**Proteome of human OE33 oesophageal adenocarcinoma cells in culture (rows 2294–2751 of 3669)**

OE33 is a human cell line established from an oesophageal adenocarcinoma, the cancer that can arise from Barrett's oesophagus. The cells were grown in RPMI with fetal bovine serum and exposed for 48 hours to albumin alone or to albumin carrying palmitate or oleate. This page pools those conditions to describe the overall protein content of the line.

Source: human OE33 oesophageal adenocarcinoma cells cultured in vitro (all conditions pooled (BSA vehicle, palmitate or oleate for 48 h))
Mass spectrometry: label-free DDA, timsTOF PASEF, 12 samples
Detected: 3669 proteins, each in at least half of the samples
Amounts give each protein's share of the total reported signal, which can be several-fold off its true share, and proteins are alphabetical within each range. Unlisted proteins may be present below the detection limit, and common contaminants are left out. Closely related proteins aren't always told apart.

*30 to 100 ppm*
Gene,Name
AAMP,Angio-associated migratory cell protein
ABHD10,"Palmitoyl-protein thioesterase ABHD10, mitochondrial"
ABI1,Abl interactor 1
ABLIM1,Actin-binding LIM protein 1
ACSS2,"Acetyl-coenzyme A synthetase, cytoplasmic"
ADD1,Alpha-adducin
ADI1,Acireductone dioxygenase
AFG2A,ATPase family gene 2 protein homolog A
AGFG1,Arf-GAP domain and FG repeat-containing protein 1
AHCYL2,Adenosylhomocysteinase 3
AIFM2,Ferroptosis suppressor protein 1
AK4,"Adenylate kinase 4, mitochondrial"
AKAP1,"A-kinase anchor protein 1, mitochondrial"
AKAP17A,A-kinase anchor protein 17A
AKAP8,A-kinase anchor protein 8
AKT2,RAC-beta serine/threonine-protein kinase
ALDH5A1,"Succinate-semialdehyde dehydrogenase, mitochondrial"
ALKBH5,RNA demethylase ALKBH5
ANAPC7,Anaphase-promoting complex subunit 7
ANKFY1,Rabankyrin-5
ANKRD17,Ankyrin repeat domain-containing protein 17
ANLN,Anillin
AP1B1,AP-1 complex subunit beta-1
AP1M1,AP-1 complex subunit mu-1
AP3B1,AP-3 complex subunit beta-1
APEH,Acylamino-acid-releasing enzyme
APPL2,DCC-interacting protein 13-beta
ARAP1,"Arf-GAP with Rho-GAP domain, ANK repeat and PH domain-containing protein 1"
ARFGAP1,ADP-ribosylation factor GTPase-activating protein 1
ARHGAP10,Rho GTPase-activating protein 10
ARHGAP27,Rho GTPase-activating protein 27
ARHGAP35,Rho GTPase-activating protein 35
ARMH3,Armadillo-like helical domain-containing protein 3
ARPC5,Actin-related protein 2/3 complex subunit 5
ASCC3,Activating signal cointegrator 1 complex subunit 3
ASMTL,Probable bifunctional dTTP/UTP pyrophosphatase/methyltransferase protein
ATL2,Atlastin-2
ATP2B4,Plasma membrane calcium-transporting ATPase 4
ATP2C1,Calcium-transporting ATPase type 2C member 1
ATP5IF1,"ATPase inhibitor, mitochondrial"
ATP5MG,"ATP synthase F(0) complex subunit g, mitochondrial"
ATP6V0A1,V-type proton ATPase 116 kDa subunit a 1
ATP6V1C1,V-type proton ATPase subunit C 1
ATP6V1D,V-type proton ATPase subunit D
ATP9A,Probable phospholipid-transporting ATPase IIA
ATRX,Transcriptional regulator ATRX
ATXN2,Ataxin-2
BAG5,BAG family molecular chaperone regulator 5
BAZ1A,Bromodomain adjacent to zinc finger domain protein 1A
BCAR3,Breast cancer anti-estrogen resistance protein 3
BCAS1,Breast carcinoma-amplified sequence 1
BCR,Breakpoint cluster region protein
BRIP1,Fanconi anemia group J protein
BTAF1,TATA-binding protein-associated factor 172
C8orf82,UPF0598 protein C8orf82
CASP4,Caspase-4
CASP6,Caspase-6
CASP7,Caspase-7
CBR4,3-oxoacyl-[acyl-carrier-protein] reductase
CCNB1,G2/mitotic-specific cyclin-B1
CCNH,Cyclin-H
CD109,CD109 antigen
CDC42BPB,Serine/threonine-protein kinase MRCK beta
CDC42EP4,Cdc42 effector protein 4
CDKN2AIP,CDKN2A-interacting protein
CEACAM5/CEACAM3,Cell adhesion molecule CEACAM5
CFL2,Cofilin-2
CHTF18,Chromosome transmission fidelity protein 18 homolog
CHTOP,Chromatin target of PRMT1 protein
CIRBP,Cold-inducible RNA-binding protein
CLNS1A,Methylosome subunit pICln
CLPB,Mitochondrial disaggregase
CLPTM1,Putative lipid scramblase CLPTM1
CLTB,Clathrin light chain B
CMAS,N-acylneuraminate cytidylyltransferase
CMTR1,Cap-specific mRNA (nucleoside-2'-O-)-methyltransferase 1
CNN3,Calponin-3
COA7,Cytochrome c oxidase assembly factor 7
COG2,Conserved oligomeric Golgi complex subunit 2
COMMD3,COMM domain-containing protein 3
CPPED1,Serine/threonine-protein phosphatase CPPED1
CRNKL1,Crooked neck-like protein 1
CTNNB1,Catenin beta-1
CWC22,Pre-mRNA-splicing factor CWC22 homolog
CYB5A,Cytochrome b5
DAGLB,Diacylglycerol lipase-beta
DAP,Death-associated protein 1
DBT,"Lipoamide acyltransferase component of branched-chain alpha-keto acid dehydrogenase complex, mitochondrial"
DCAF13,DDB1- and CUL4-associated factor 13
DDAH2,Putative hydrolase DDAH2
DDX10,Probable ATP-dependent RNA helicase DDX10
DDX23,Probable ATP-dependent RNA helicase DDX23
DDX50,ATP-dependent RNA helicase DDX50
DDX55,ATP-dependent RNA helicase DDX55
DENND2D,DENN domain-containing protein 2D
DHPS,Deoxyhypusine synthase
DHX30,ATP-dependent RNA helicase DHX30
DHX32,Putative pre-mRNA-splicing factor ATP-dependent RNA helicase DHX32
DHX36,ATP-dependent DNA/RNA helicase DHX36
DIAPH2,Protein diaphanous homolog 2
DIP2B,Disco-interacting protein 2 homolog B
DNAJB6,DnaJ homolog subfamily B member 6
DNAJC10,DnaJ homolog subfamily C member 10
DNAJC11,DnaJ homolog subfamily C member 11
DNAJC7,DnaJ homolog subfamily C member 7
DNAJC8,DnaJ homolog subfamily C member 8
DNM1,Dynamin-1
DOHH,Deoxyhypusine hydroxylase
DPY30,Protein dpy-30 homolog
DTD1,D-aminoacyl-tRNA deacylase 1
DYNLL1,"Dynein light chain 1, cytoplasmic"
EFL1,Elongation factor-like GTPase 1
EHD4,EH domain-containing protein 4
EIF2B5,Translation initiation factor eIF2B subunit epsilon
ELAC2,Zinc phosphodiesterase ELAC protein 2
ELMO3,Engulfment and cell motility protein 3
ELP1,Elongator complex protein 1
EMC8,ER membrane protein complex subunit 8
EMG1,Ribosomal RNA small subunit methyltransferase NEP1
ENO2,Gamma-enolase
ENOSF1,Mitochondrial enolase superfamily member 1
EPHX1,Epoxide hydrolase 1
EPS15,Epidermal growth factor receptor substrate 15
EPS8,Epidermal growth factor receptor kinase substrate 8
ESYT2,Extended synaptotagmin-2
ETNK1,Ethanolamine kinase 1
EXOC2,Exocyst complex component 2
EXOC3,Exocyst complex component 3
EXOC8,Exocyst complex component 8
EXOSC9,Exosome complex component RRP45
FAM98B,Protein FAM98B
FASTKD5,"FAST kinase domain-containing protein 5, mitochondrial"
FBXL18,F-box/LRR-repeat protein 18
FBXO22,F-box only protein 22
FCHO2,F-BAR domain only protein 2
FHOD1,FH1/FH2 domain-containing protein 1
FN3K,Fructosamine-3-kinase
FUCA2,Plasma alpha-L-fucosidase
FXR1,RNA-binding protein FXR1
FXR2,RNA-binding protein FXR2
GALK1,Galactokinase
GALNT5,Polypeptide N-acetylgalactosaminyltransferase 5
GALNT7,N-acetylgalactosaminyltransferase 7
GAPVD1,GTPase-activating protein and VPS9 domain-containing protein 1
GBE1,"1,4-alpha-glucan-branching enzyme"
GBP1,Guanylate-binding protein 1
GET4,Golgi to ER traffic protein 4 homolog
GNG10/DNAJC25,Guanine nucleotide-binding protein G(I)/G(S)/G(O) subunit gamma-10
GNL3,Guanine nucleotide-binding protein-like 3
GOSR2,Golgi SNAP receptor complex member 2
GRB2,Growth factor receptor-bound protein 2
GRK2,Beta-adrenergic receptor kinase 1
GTF2E1,General transcription factor IIE subunit 1
GTF3C2,General transcription factor 3C polypeptide 2
GTF3C4,General transcription factor 3C polypeptide 4
GYS1,"Glycogen [starch] synthase, muscle"
H3-3A,Histone H3.3
HARS2,"Histidine--tRNA ligase, mitochondrial"
HCCS,Holocytochrome c-type synthase
HDDC2,5'-deoxynucleotidase HDDC2
HDGFL2,Hepatoma-derived growth factor-related protein 2
HEATR6,HEAT repeat-containing protein 6
HELLS,Lymphoid-specific helicase
HGH1,Protein HGH1 homolog
HNMT,Histamine N-methyltransferase
HSD17B8,(3R)-3-hydroxyacyl-CoA dehydrogenase
HSPA14,Heat shock 70 kDa protein 14
HSPA4L,Heat shock 70 kDa protein 4L
IFI30,Gamma-interferon-inducible lysosomal thiol reductase
IFIT5,Interferon-induced protein with tetratricopeptide repeats 5
IFT27,Intraflagellar transport protein 27 homolog
IMPDH1,Inosine-5'-monophosphate dehydrogenase 1
IPO8,Importin-8
IRAK1,Interleukin-1 receptor-associated kinase 1
ISOC1,Isochorismatase domain-containing protein 1
ITGA3,Integrin alpha-3
IVL,Involucrin
JMJD6,Bifunctional arginine demethylase and lysyl-hydroxylase JMJD6
KIF13B,Kinesin-like protein KIF13B
KIF21A,Kinesin-like protein KIF21A
KIF3B,Kinesin-like protein KIF3B
KLC1,Kinesin light chain 1
KLC3,Kinesin light chain 3
KPNA2,Importin subunit alpha-1
LAMC2,Laminin subunit gamma-2
LAMP1,Lysosome-associated membrane glycoprotein 1
LAMTOR1,Ragulator complex protein LAMTOR1
LANCL1,Glutathione S-transferase LANCL1
LCMT1,Leucine carboxyl methyltransferase 1
LNPEP,Leucyl-cystinyl aminopeptidase
LRPAP1,Alpha-2-macroglobulin receptor-associated protein
LUC7L,Putative RNA-binding protein Luc7-like 1
LZIC,Protein LZIC
LZTFL1,Leucine zipper transcription factor-like protein 1
MAN1B1,"Endoplasmic reticulum mannosyl-oligosaccharide 1,2-alpha-mannosidase"
MBD3,Methyl-CpG-binding domain protein 3
MCMBP,Mini-chromosome maintenance complex-binding protein
MCTS1,Malignant T-cell-amplified sequence 1
MECP2,Methyl-CpG-binding protein 2
MED1,Mediator of RNA polymerase II transcription subunit 1
MED15,Mediator of RNA polymerase II transcription subunit 15
MED23,Mediator of RNA polymerase II transcription subunit 23
MED4,Mediator of RNA polymerase II transcription subunit 4
MFAP1,Microfibrillar-associated protein 1
MFF,Mitochondrial fission factor
MGME1,Mitochondrial genome maintenance exonuclease 1
MICALL1/MICALL2,MICAL-like protein 1
MIPEP,Mitochondrial intermediate peptidase
MLPH,Melanophilin
MMUT,"Methylmalonyl-CoA mutase, mitochondrial"
MORC2,ATPase MORC2
MORF4L2,Mortality factor 4-like protein 2
MPC2,Mitochondrial pyruvate carrier 2
MPDU1,Mannose-P-dolichol utilization defect 1 protein
MPHOSPH6,M-phase phosphoprotein 6
MPP7,MAGUK p55 subfamily member 7
MRI1,Methylthioribose-1-phosphate isomerase
MRPL11,Large ribosomal subunit protein uL11m
MRPL19,Large ribosomal subunit protein bL19m
MRPL21,Large ribosomal subunit protein bL21m
MRPL27,Large ribosomal subunit protein bL27m
MRPL46,Large ribosomal subunit protein mL46
MRPL47,Large ribosomal subunit protein uL29m
MRPL48,Large ribosomal subunit protein mL48
MRPL53,Large ribosomal subunit protein mL53
MRPL57,Large ribosomal subunit protein mL63
MRPS11,Small ribosomal subunit protein uS11m
MRPS25,Small ribosomal subunit protein mS25
MRPS33,Small ribosomal subunit protein mS33
MST1R,Macrophage-stimulating protein receptor
MT-CO3,Cytochrome c oxidase subunit 3
MT2A/MT1G,Metallothionein-2
MTM1,Myotubularin
MTMR1,Phosphatidylinositol-3-phosphate phosphatase MTMR1
MVD,Diphosphomevalonate decarboxylase
MYH10,Myosin-10
NADSYN1,Glutamine-dependent NAD(+) synthetase
NAE1,NEDD8-activating enzyme E1 regulatory subunit
NAXE,NAD(P)H-hydrate epimerase
NDUFA11,NADH dehydrogenase [ubiquinone] 1 alpha subcomplex subunit 11
NDUFA7,NADH dehydrogenase [ubiquinone] 1 alpha subcomplex subunit 7
NDUFA9,"NADH dehydrogenase [ubiquinone] 1 alpha subcomplex subunit 9, mitochondrial"
NDUFB7,NADH dehydrogenase [ubiquinone] 1 beta subcomplex subunit 7
NDUFS8,"NADH dehydrogenase [ubiquinone] iron-sulfur protein 8, mitochondrial"
NF1,Neurofibromin
NHLRC2,NHL repeat-containing protein 2
NHS,Actin remodeling regulator NHS
NIBAN1,Protein Niban 1
NIPBL,Nipped-B-like protein
NIT1,Deaminated glutathione amidase
NKRF,NF-kappa-B-repressing factor
NOB1,RNA-binding protein NOB1
NOC4L,Nucleolar complex protein 4 homolog
NOL9,Polynucleotide 5'-hydroxyl-kinase NOL9
NPEPL1,Probable aminopeptidase NPEPL1
NPTN,Neuroplastin
NSUN5/NSUN5P2/NSUN5P1,28S rRNA (cytosine-C(5))-methyltransferase
NT5DC3,5'-nucleotidase domain-containing protein 3
NT5E,5'-nucleotidase
NUDT9,"ADP-ribose pyrophosphatase, mitochondrial"
NUFIP2,FMR1-interacting protein NUFIP2
NUMB,Protein numb homolog
NUP54,Nucleoporin p54
ORC3,Origin recognition complex subunit 3
OSTF1,Osteoclast-stimulating factor 1
PAF1,RNA polymerase II-associated factor 1 homolog
PANX1,Pannexin-1
PARD6B,Partitioning defective 6 homolog beta
PARVB,Beta-parvin
PBRM1,Protein polybromo-1
PBXIP1,Pre-B-cell leukemia transcription factor-interacting protein 1
PCID2,PCI domain-containing protein 2
PDCL3,Phosducin-like protein 3
PDE12,"2',5'-phosphodiesterase 12"
PDHX,"Pyruvate dehydrogenase protein X component, mitochondrial"
PDPR,"Pyruvate dehydrogenase phosphatase regulatory subunit, mitochondrial"
PEF1,Peflin
PELP1,"Proline-, glutamic acid- and leucine-rich protein 1"
PEX1,Peroxisomal ATPase PEX1
PEX14,Peroxisomal membrane protein PEX14
PGLS,6-phosphogluconolactonase
PGRMC2,Membrane-associated progesterone receptor component 2
PHF5A,PHD finger-like domain-containing protein 5A
PIK3C2A,Phosphatidylinositol 4-phosphate 3-kinase C2 domain-containing subunit alpha
PIK3R4,Phosphoinositide 3-kinase regulatory subunit 4
PITPNA,Phosphatidylinositol transfer protein alpha isoform
PKN2,Serine/threonine-protein kinase N2
PLAUR,Urokinase plasminogen activator surface receptor
PLBD1,Phospholipase B-like 1
PLOD1,"Procollagen-lysine,2-oxoglutarate 5-dioxygenase 1"
POLD2,DNA polymerase delta subunit 2
POLR1B,DNA-directed RNA polymerase I subunit RPA2
POLR1C,DNA-directed RNA polymerases I and III subunit RPAC1
POLR2A,DNA-directed RNA polymerase II subunit RPB1
PPIE,Peptidyl-prolyl cis-trans isomerase E
PPM1B,Protein phosphatase 1B
PPP1R12A,Protein phosphatase 1 regulatory subunit 12A
PPP4C,Serine/threonine-protein phosphatase 4 catalytic subunit
PPP6R1,Serine/threonine-protein phosphatase 6 regulatory subunit 1
PPT1,Palmitoyl-protein thioesterase 1
PRC1,Protein regulator of cytokinesis 1
PREPL,Prolyl endopeptidase-like
PRIM2,DNA primase large subunit
PRPF31,U4/U6 small nuclear ribonucleoprotein Prp31
PRPF38A,Pre-mRNA-splicing factor 38A
PRPSAP2,Phosphoribosyl pyrophosphate synthase-associated protein 2
PRRC2A,Protein PRRC2A
PRXL2A,Peroxiredoxin-like 2A
PSMB6,Proteasome subunit beta type-6
PSME3IP1,PSME3-interacting protein
PTCD3,Small ribosomal subunit protein mS39
PTGES,Prostaglandin E synthase
PTPN12,Tyrosine-protein phosphatase non-receptor type 12
PTPN6,Tyrosine-protein phosphatase non-receptor type 6
PTRH1,Peptidyl-tRNA hydrolase
PURA,Transcriptional activator protein Pur-alpha
PWP1,Periodic tryptophan protein 1 homolog
QNG1,Queuosine 5'-phosphate N-glycosylase/hydrolase
RAB11FIP5,Rab11 family-interacting protein 5
RAB1A,Ras-related protein Rab-1A
RAB3GAP2,Rab3 GTPase-activating protein non-catalytic subunit
RAB5A,Ras-related protein Rab-5A
RAB9A,Ras-related protein Rab-9A
RABGGTA,Geranylgeranyl transferase type-2 subunit alpha
RAI14,Ankycorbin
RALGAPB,Ral GTPase-activating protein subunit beta
RBBP6,E3 ubiquitin-protein ligase RBBP6
RBM15,RNA-binding protein 15
RBM28,RNA-binding protein 28
RCN2,Reticulocalbin-2
RELA,Transcription factor p65
REXO4,RNA exonuclease 4
RHOT2,Mitochondrial Rho GTPase 2
RNF114,E3 ubiquitin-protein ligase RNF114
RNF7,RING-box protein 2
ROCK1,Rho-associated protein kinase 1
RPS27L,Ribosomal protein eS27-like
RPS6KA3,Ribosomal protein S6 kinase alpha-3
RPS6KA4,Ribosomal protein S6 kinase alpha-4
RRM2B,Ribonucleoside-diphosphate reductase subunit M2 B
RRP1B,Ribosomal RNA processing protein 1 homolog B
RRS1,Ribosome biogenesis regulatory protein homolog
RSF1,Remodeling and spacing factor 1
RTCA,RNA 3'-terminal phosphate cyclase
RTF2,Replication termination factor 2
RUFY1,RUN and FYVE domain-containing protein 1
SACM1L,Phosphatidylinositol-3-phosphatase SAC1
SAMD4B,Protein Smaug homolog 2
SAP130,Histone deacetylase complex subunit SAP130
SBNO1,Protein strawberry notch homolog 1
SCAF8,SR-related and CTD-associated factor 8
SDAD1,Protein SDA1 homolog
SDHC,"Succinate dehydrogenase cytochrome b560 subunit, mitochondrial"
SEC24A,Protein transport protein Sec24A
SEC24B,Protein transport protein Sec24B
SEC24D,Protein transport protein Sec24D
SEL1L,Protein sel-1 homolog 1
SEMA3A,Semaphorin-3A
SEPTIN10,Septin-10
SERF2,Small EDRK-rich factor 2
SF3B4,Splicing factor 3B subunit 4
SH3BP1,SH3 domain-binding protein 1
SHC1,SHC-transforming protein 1
SLBP,Histone RNA hairpin-binding protein
SLC12A7,Solute carrier family 12 member 7
SLC27A4,Long-chain fatty acid transport protein 4
SMARCB1,SWI/SNF-related matrix-associated actin-dependent regulator of chromatin subfamily B member 1
SMARCC1,SWI/SNF complex subunit SMARCC1
SMARCD2,SWI/SNF-related matrix-associated actin-dependent regulator of chromatin subfamily D member 2
SMPD4,Sphingomyelin phosphodiesterase 4
SNRNP40,U5 small nuclear ribonucleoprotein 40 kDa protein
SNRPA1,U2 small nuclear ribonucleoprotein A'
SNX1,Sorting nexin-1
SNX5,Sorting nexin-5
SOD2,"Superoxide dismutase [Mn], mitochondrial"
SORT1,Sortilin
SPECC1,Cytospin-B
SPTBN2,"Spectrin beta chain, non-erythrocytic 2"
SPTLC2,Serine palmitoyltransferase 2
SRC,Proto-oncogene tyrosine-protein kinase Src
SRGAP1,SLIT-ROBO Rho GTPase-activating protein 1
SRPK2,SRSF protein kinase 2
SRPRA,Signal recognition particle receptor subunit alpha
STAM,Signal transducing adapter molecule 1
STK24,Serine/threonine-protein kinase 24
STK38,Serine/threonine-protein kinase 38
STX5,Syntaxin-5
SUGP1,SURP and G-patch domain-containing protein 1
SUN1,SUN domain-containing protein 1
SUPT5H,Transcription elongation factor SPT5
SYMPK,Symplekin
TACC2,Transforming acidic coiled-coil-containing protein 2
TACC3,Transforming acidic coiled-coil-containing protein 3
TBC1D10B,TBC1 domain family member 10B
TBC1D15,TBC1 domain family member 15
TBC1D24,TBC1 domain family member 24
TBCD,Tubulin-specific chaperone D
TFIP11,Tuftelin-interacting protein 11
TGOLN2,Trans-Golgi network integral membrane protein 2
THADA,tRNA (32-2'-O)-methyltransferase regulator THADA
THNSL1,Threonine synthase-like 1
THOC7,THO complex subunit 7
THYN1,Thymocyte nuclear protein 1
TJP3,Tight junction protein ZO-3
TMED3,Transmembrane emp24 domain-containing protein 3
TMED9,Transmembrane emp24 domain-containing protein 9
TNPO2,Transportin-2
TNPO3,Transportin-3
TOM1,Target of Myb1 membrane trafficking protein
TOMM40,Mitochondrial import receptor subunit TOM40 homolog
TONSL,Tonsoku-like protein
TP53I3,Quinone oxidoreductase PIG3
TRAFD1,TRAF-type zinc finger domain-containing protein 1
TRIM65,E3 ubiquitin-protein ligase TRIM65
TRIP4,Activating signal cointegrator 1
TRIR,Telomerase RNA component interacting RNase
TSC22D2/TSC22D1,TSC22 domain family protein 2
TSR1,Pre-rRNA-processing protein TSR1 homolog
TUBB6,Tubulin beta-6 chain
TUBGCP2,Gamma-tubulin complex component 2
UACA,Uveal autoantigen with coiled-coil domains and ankyrin repeats
UAP1L1,UDP-N-acetylhexosamine pyrophosphorylase-like protein 1
UBAP2,Ubiquitin-associated protein 2
UBE2H,Ubiquitin-conjugating enzyme E2 H
UBE3A,Ubiquitin-protein ligase E3A
UBE4A,Ubiquitin conjugation factor E4 A
UBLCP1,Ubiquitin-like domain-containing CTD phosphatase 1
UBR5,E3 ubiquitin-protein ligase UBR5
UCHL5,Ubiquitin carboxyl-terminal hydrolase isozyme L5
UHRF1,E3 ubiquitin-protein ligase UHRF1
UNC93B1,Protein unc-93 homolog B1
UNG,Uracil-DNA glycosylase
URI1,Unconventional prefoldin RPB5 interactor 1
UTP20,Small subunit processome component 20 homolog
UTP23,rRNA-processing protein UTP23 homolog
VAC14,Protein VAC14 homolog
VPS13C,Intermembrane lipid transfer protein VPS13C
VPS16,Vacuolar protein sorting-associated protein 16 homolog
VPS28,Vacuolar protein sorting-associated protein 28 homolog
VRK1,Serine/threonine-protein kinase VRK1
VTA1,Vacuolar protein sorting-associated protein VTA1 homolog
WAPL,Wings apart-like protein homolog
WDR26,WD repeat-containing protein 26
WDR33,pre-mRNA 3' end processing protein WDR33
WDR5,WD repeat-containing protein 5
WDR74,WD repeat-containing protein 74
WRNIP1,ATPase WRNIP1
XAB2,Pre-mRNA-splicing factor SYF1
YARS2,"Tyrosine--tRNA ligase, mitochondrial"
YLPM1,YLP motif-containing protein 1
YTHDC1,YTH domain-containing protein 1
ZCCHC8,Zinc finger CCHC domain-containing protein 8
ZMAT2,Zinc finger matrin-type protein 2
ZNF148,Zinc finger protein 148
ZNF384,Zinc finger protein 384
ZNF622,Cytoplasmic 60S subunit biogenesis factor ZNF622
ZNF638,Zinc finger protein 638
ZNG1E/ZNG1C/ZNG1A/…,Zinc-regulated GTPase metalloprotein activator 1E